Caenorhabditis elegans PIX (PAK (p21-activated kinase) Interacting eXchange factor) homolog (pix-1)

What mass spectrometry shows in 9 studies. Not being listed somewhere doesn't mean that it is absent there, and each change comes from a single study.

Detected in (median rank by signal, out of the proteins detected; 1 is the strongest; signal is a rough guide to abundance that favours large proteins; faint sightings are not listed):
whole animal — #2900 of 6000 (1 study)
young adult — #3000 of 5200 (2 studies, 2900 to 3000)
whole organism — #3600 of 5200 (2 studies, 3500 to 3700)

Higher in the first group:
insoluble protein aggregates from Caenorhabditis elegans; day 6 vs day 0, wild type: 2.1-fold (n=3)
whole adult Caenorhabditis elegans worms fed E. coli HT115; adult day 12 vs adult day 2, both control RNAi: 3-fold (n=5)

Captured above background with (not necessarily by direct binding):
streptavidin pull-downs of biotinylated proteins from whole Caenorhabditis elegans animals; DAF-16::TurboID pull-down vs control line pull-down, wild-type background: 35-fold (n=3)
streptavidin pull-downs of biotinylated proteins from whole Caenorhabditis elegans animals; DAF-16::TurboID pull-down in daf-2(e1370) vs control line pull-down: 34-fold (n=3)
antiserum co-immunoprecipitations from lysate of mixed-stage Caenorhabditis elegans worms; Sip1 pull-down vs pre-immune serum control, at 37 °C: 2.4-fold (n=3)
antiserum co-immunoprecipitations from lysate of mixed-stage Caenorhabditis elegans worms; Hsp16.2 pull-down vs pre-immune serum control, at 37 °C: 3-fold (n=3)